CHLRE_02g109050v5 – RAP domain-containing protein in Chlamydomonas reinhardtii

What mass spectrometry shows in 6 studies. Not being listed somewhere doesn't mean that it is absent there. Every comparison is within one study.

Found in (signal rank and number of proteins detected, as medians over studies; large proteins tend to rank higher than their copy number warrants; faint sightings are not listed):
cultured cells; rank 2800 of 6200 (4 studies, 1500 to 3400)

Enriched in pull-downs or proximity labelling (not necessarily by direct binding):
HA-tagged uS3 pull-down (chloramphenicol) vs wild-type untagged control pull-down — anti-HA pull-downs from Chlamydomonas reinhardtii cells — quantified only in uS3 chloramphenicol (n=3)
uL5c-HA pull-down vs untagged control, both after 180 min at 40 °C — anti-HA pull-downs of plastid ribosomes (uL5c-HA) from Chlamydomonas reinhardtii CC-1690 cells vs anti-HA pull-downs from Chlamydomonas reinhardtii CC-1690 cells without HA-tagged protein — quantified only in L5-HA 180 min heat (n=3)